## Density-regulated protein (DENR), Cavia porcellus

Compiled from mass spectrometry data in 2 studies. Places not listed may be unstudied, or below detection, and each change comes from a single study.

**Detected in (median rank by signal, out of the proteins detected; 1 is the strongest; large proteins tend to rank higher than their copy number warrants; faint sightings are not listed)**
• sclera | #2200 of 6100 (1 study)
• choroid | #2400 of 6700 (1 study)
• retina | #2600 of 6600 (1 study)

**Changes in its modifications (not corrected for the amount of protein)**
• S73 phosphorylation (XP_003462961.1): left ventricle free wall of guinea pig hearts; aortic constriction plus isoproterenol heart failure vs sham control: 1.3× lower (n=4)
• S81 phosphorylation (XP_003462961.1): left ventricle free wall of guinea pig hearts; aortic constriction plus isoproterenol heart failure vs sham control: 1.5× lower (n=4)